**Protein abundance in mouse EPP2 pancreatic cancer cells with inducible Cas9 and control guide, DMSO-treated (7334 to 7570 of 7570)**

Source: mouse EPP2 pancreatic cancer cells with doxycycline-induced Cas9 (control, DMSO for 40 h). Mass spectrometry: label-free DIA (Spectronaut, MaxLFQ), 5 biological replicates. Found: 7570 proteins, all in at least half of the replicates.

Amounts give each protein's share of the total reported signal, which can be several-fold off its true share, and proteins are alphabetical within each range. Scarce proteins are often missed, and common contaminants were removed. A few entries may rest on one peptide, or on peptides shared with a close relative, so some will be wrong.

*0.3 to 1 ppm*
RIKEN cDNA 2610044O15 gene (2610044O15Rik8); RIKEN cDNA 5430403G16 gene (5430403G16Rik); Actin filament-associated protein 1-like 1 (Afap1l1); UDP-N-acetylglucosamine transferase subunit ALG13 (Alg13); AP-3 complex subunit beta-2 (Ap3b2); Gamma-secretase subunit APH-1A (Aph1a); Apoptosis-resistant E3 ubiquitin protein ligase 1 (Arel1); Rho GTPase-activating protein 23 (Arhgap23); Rho guanine nucleotide exchange factor 10 (Arhgef10); ADP-ribosylation factor-like protein 4C (Arl4c); Ankyrin repeat and SOCS box protein 2 (Asb2); Aspartoacylase (Aspa); ATPase family, AAA domain containing 2B (Atad2b); Ubiquitin-like protein ATG12 (Atg12); Attractin (Atrn); RNA 5'-monophosphate methyltransferase (Bcdin3d); Guanine nucleotide exchange factor C9orf72 homolog (C9orf72).
VWFA and cache domain-containing protein 1 (Cachd1); Caspase recruitment domain-containing protein 10 (Card10); Caspase-1 (Casp1); CASP8-associated protein 2 (Casp8ap2); Protein CBFA2T2 (Cbfa2t2); Coiled-coil domain-containing protein 9B (Ccdc9b); Monocyte differentiation antigen CD14 (Cd14); Centromere protein U (Cenpu); Cerberus (Cer1); Cilia- and flagella-associated protein 65 (Cfap65); H(+)/Cl(-) exchange transporter 6 (Clcn6); Battenin (Cln3); Cytochrome c oxidase assembly factor 8 (Coa8); Collagen alpha-1(XV) chain (Col15a1); Collagen alpha-1(XIX) chain (Col19a1); COP9 signalosome complex subunit 9 (Cops9); Disheveled-associated activator of morphogenesis 1 (Daam1).
Integral membrane protein DGCR2/IDD (Dgcr2); Diacylglycerol kinase theta (Dgkq); 2-oxoadipate dehydrogenase complex component E1 (Dhtkd1); Deoxyribonuclease-2-alpha (Dnase2); Dual specificity protein phosphatase 4 (Dusp4); Dysferlin (Dysf); EF-hand calcium-binding domain-containing protein 11 (Efcab11); Early growth response protein 1 (Egr1); EH domain-containing protein 3 (Ehd3); EMILIN-1 (Emilin1); Ectonucleotide pyrophosphatase/phosphodiesterase family member 1 (Enpp1); taurus) hypothetical protein (ENSEMBL:ENSBTAP00000013050); taurus) 68 kDa protein (ENSEMBL:ENSBTAP00000023055); ER membrane associated RNA degradation (Ermard); Protein EURL homolog (Eurl); EvC complex member EVC (Evc); Proteinase-activated receptor 2 (F2rl1).
Fanconi anemia group A protein homolog (Fanca); Fanconi anemia group C protein homolog (Fancc); F-box only protein 31 (Fbxo31); Fasciculation and elongation protein zeta-1 (Fez1); FGGY carbohydrate kinase domain-containing protein (Fggy); Ketosamine-3-kinase (Fn3krp); Folliculin-interacting protein 1 (Fnip1); Fibroblast growth factor receptor substrate 2 (Frs2); GAS2-like protein 1 (Gas2l1); Guanine deaminase (Gda); Integral membrane protein GPR180 (Gpr180); Hydroxyacylglutathione hydrolase-like protein (Haghl); H2.0-like homeobox protein (Hlx); Hemicentin-1 (Hmcn1); 3 beta-hydroxysteroid dehydrogenase type 7 (Hsd3b7); Alpha-L-iduronidase (Idua); Interferon-induced helicase C domain-containing protein 1 (Ifih1).
Inositol polyphosphate-4-phosphatase type I A (Inpp4a); Inositol polyphosphate-5-phosphatase A (Inpp5a); Integrin alpha-2 (Itga2); Protein jagged-1 (Jag1); KICSTOR subunit 2 (Kics2); Kinesin-like protein KIF13A (Kif13a); Kinesin light chain 3 (Klc3); Kelch domain-containing protein 10 (Klhdc10); Kelch-like protein 17 (Klhl17); Laminin subunit beta-2 (Lamb2); tRNA wybutosine-synthesizing protein 4 (Lcmt2); Galectin-9 (Lgals9); Galectin-related protein (Lgalsl); Phospholysine phosphohistidine inorganic pyrophosphate phosphatase (Lhpp); Ligand of Numb protein X 2 (Lnx2); Lysyl oxidase homolog 3 (Loxl3); Leucine-rich repeat- and IQ domain-containing protein 1 (Lrriq1).
Latent-transforming growth factor beta-binding protein 4 (Ltbp4); Lysosomal-trafficking regulator (Lyst); Membrane-associated guanylate kinase, WW and PDZ domain-containing protein 3 (Magi3); Mastermind like transcriptional coactivator 2 (Maml2); C-Jun-amino-terminal kinase-interacting protein 3 (Mapk8ip3); MAP kinase-activated protein kinase 5 (Mapkapk5); Mediator of RNA polymerase II transcription subunit 22 (Med22); Alpha-1,3-mannosyl-glycoprotein 4-beta-N-acetylglucosaminyltransferase B (Mgat4b); 5-formyltetrahydrofolate cyclo-ligase (Mthfs); Unconventional myosin-X (Myo10); Unconventional myosin-Vb (Myo5b); Myocardial zonula adherens protein (Myzap); NEDD4 binding protein 2 (N4bp2); N-acylethanolamine-hydrolyzing acid amidase (Naaa); Nck-associated protein 5-like (Nckap5l); Serine/threonine-protein kinase Nek3 (Nek3); Neuroepithelial cell-transforming gene 1 protein (Net1).
Nuclear receptor subfamily 1 group D member 2 (Nr1d2); 5'(3')-deoxyribonucleotidase, mitochondrial (Nt5m); m7GpppN-mRNA hydrolase NUDT17 (Nudt17); Olfactory receptor (Or11h6); Olfactory receptor (Or4s2b); Putative monooxygenase p33MONOX (P33monox); Protocadherin gamma subfamily A, 7 (Pcdhga7); Pecanex-like protein 3 (Pcnx3); Retrotransposon-derived protein PEG10 (Peg10); PHD finger protein 19 (Phf19); Homeobox protein PKNOX1 (Pknox1); Pleckstrin homology domain-containing family M member 2 (Plekhm2); Purine nucleoside phosphorylase (Pnp2); DNA polymerase lambda (Poll); Protein O-linked-mannose beta-1,4-N-acetylglucosaminyltransferase 2 (Pomgnt2); Serine/threonine-protein phosphatase 2B catalytic subunit gamma isoform (Ppp3cc); 4732496O08Rik protein (Pramel12).
Endothelial protein C receptor (Procr); Pre-mRNA-processing factor 40 homolog B (Prpf40b); PH and SEC7 domain-containing protein 3 (Psd3); Ran-binding protein 6 (Ranbp6); Retinoblastoma-associated protein (Rb1); Retinoblastoma-like protein 2 (Rbl2); GTP-binding protein REM 1 (Rem1); E3 ubiquitin-protein ligase RNF138 (Rnf138); E3 ubiquitin-protein ligase RNF168 (Rnf168); Arginine/serine-rich protein 1 (Rsrp1); Sphingosine 1-phosphate receptor 2 (S1pr2); Semaphorin-3C (Sema3c); Semaphorin-7A (Sema7a); Small EDRK-rich factor 1 (Serf1); Scm-like with four MBT domains protein 1 (Sfmbt1); 14-3-3 protein sigma (Sfn); Vesicle transport protein SFT2B (Sft2d2).
Small G protein signaling modulator 3 (Sgsm3); SH3 domain-binding protein 5-like (Sh3bp5l); Urea transporter 1 (Slc14a1); Solute carrier family 35 member E2A (Slc35e2a); Heme transporter HRG1 (Slc48a1); Sodium/hydrogen exchanger 8 (Slc9a8); SMC5-SMC6 complex localization factor protein 1 (Slf1); snRNA-activating protein complex subunit 3 (Snapc3); Sphingosine kinase 1 (Sphk1); Protein SSXT (Ss18); Single-stranded DNA-binding protein 2 (Ssbp2); SH3 and cysteine-rich domain-containing protein 3 (Stac3); Signal transducer and activator of transcription 5A (Stat5a); Stanniocalcin-2 (Stc2); Syntaxin-2 (Stx2); Serine/threonine/tyrosine-interacting protein (Styx); Sulfotransferase 1C1 (Sult1c1).
Small vasohibin-binding protein (Svbp); Transcription initiation factor TFIID subunit 4B (Taf4b); Transport and Golgi organization 2 homolog (Tango2); TBC1 domain family member 2A (Tbc1d2); Protein broad-minded (Tbc1d32); Trans-Golgi network integral membrane protein 1 (Tgoln1/Tgoln2); Rho guanine nucleotide exchange factor TIAM1 (Tiam1); Transmembrane protein 131-like (Tmem131l); Transmembrane protein 176B (Tmem176b); Protein O-mannosyl-transferase TMTC4 (Tmtc4); BTB/POZ domain-containing adapter for CUL3-mediated RhoA degradation protein 2 (Tnfaip1); E3 ubiquitin-protein ligase Topors (Topors); Tubulin polymerization-promoting protein family member 3 (Tppp3); E3 ubiquitin-protein ligase TRAIP (Traip); Tetratricopeptide repeat protein 7A (Ttc7a); Tetratricopeptide repeat protein 7B (Ttc7b); Protein tweety homolog 3 (Ttyh3).
Tumor suppressor candidate 2 (Tusc2); Tyrosine-protein kinase TXK (Txk); Thioredoxin domain-containing protein 2 (Txndc2); RIKEN cDNA E330021D16 gene (Ube2q2l); WD repeat and coiled-coil-containing protein (Wdcp); WD repeat and SOCS box-containing protein 1 (Wsb1); Yae1 domain containing 1 (Yae1d1); Zinc finger and BTB domain-containing protein 45 (Zbtb45); Zinc finger protein 160 (Zfp160); Zinc finger protein 212 (Zfp212); Zinc finger protein 358 (Zfp358); Zinc finger protein 433 (Zfp433); Zfp617 protein (Zfp617); Brain specific protein 5 (Zfp623); Zinc finger protein 719 (Zfp719); Zinc finger protein 811 (Zfp811); Zinc finger protein 84 (Zfp84).
Zinc finger protein 955B (Zfp955b); Zinc finger protein 12 (Znf12); Zinc finger protein 250 (Znf250); Zinc finger protein 414 (Znf414); Zinc finger protein 431 (Znf431); Zinc finger protein 568 (Znf568); Zinc finger protein 664 (Znf664); Zinc finger and SCAN domain containing 25 (Zscan25).

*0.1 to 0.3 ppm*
RIKEN cDNA 9130019O22 gene (9130019O22Rik); Coiled-coil alpha-helical rod protein 1 (Cchcr1); mRNA-decapping enzyme 1B (Dcp1b); Histone-lysine N-methyltransferase EZH1 (Ezh1); Fanconi anemia group B protein homolog (Fancb); Galactocerebrosidase (Galc); N-acetylglucosamine-1-phosphotransferase subunits alpha/beta (Gnptab); Vasculin-like protein 1 (Gpbp1l1); Insulin-like growth factor 2 (Igf2); Jun dimerization protein 2 (Jdp2); Potassium voltage-gated channel subfamily KQT member 2 (Kcnq2); Ladinin-1 (Lad1); Mitochondrial nucleoid-associated protein 1 (Mtnap1); Neuronal pentraxin-1 (Nptx1); Olfactory receptor (Or4c10); Protein mono-ADP-ribosyltransferase PARP10 (Parp10); Pluripotency associated transcript 25 (Platr25); Probable inactive serine protease 37 (Prss37); Sulfhydryl oxidase 1 (Qsox1); E3 ubiquitin-protein ligase RNF185 (Rnf185); Radical S-adenosyl methionine domain-containing protein 1, mitochondrial (Rsad1); Semaphorin-3A (Sema3a); Homeobox protein SIX5 (Six5); Solute carrier family 23 member 2 (Slc23a2); Suppressor of tumorigenicity 7 protein (St7); TBCC domain-containing protein 1 (Tbccd1).
Transmembrane 4 L6 family member 1 (Tm4sf1); Serine/threonine-protein kinase WNK4 (Wnk4); Zinc finger and BTB domain containing 40 (Zbtb40); Zinc finger protein 41 (Zfp41); Zinc finger protein 760 (Zfp760); Zinc finger protein 809 (Zfp809); Zinc finger protein 22 (Znf22); Zinc finger protein 318 (Znf318); Zinc finger and SCAN domain-containing protein 12 (Zscan12).

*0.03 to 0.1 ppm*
Anoctamin-8 (Ano8); Protein ARMCX6 (Armcx6); Myeloid/lymphoid or mixed-lineage leukemia (Mllt6); Neurobeachin-like protein 2 (Nbeal2); Uncharacterized protein C14orf93 homolog (Q8K2W9); Nucleotide sugar transporter SLC35D1 (Slc35d1).

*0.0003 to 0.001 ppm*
Hemicentin-2 (Hmcn2).